Hypsibius exemplaris Heterogeneous nuclear ribonucleoprotein A1, A2/B1-like protein (BV898_08002)

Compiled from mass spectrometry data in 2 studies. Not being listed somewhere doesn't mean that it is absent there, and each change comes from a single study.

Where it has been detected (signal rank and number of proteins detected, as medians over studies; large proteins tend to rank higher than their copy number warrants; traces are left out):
• whole body [rank 770 of 2000 (1 study)]
• whole organism [rank 1200 of 2700 (1 study)]

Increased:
• 500 Gy gamma irradiation with 18 h recovery vs untreated, in whole adult Hypsibius exemplaris tardigrades: 2.2x (n=3)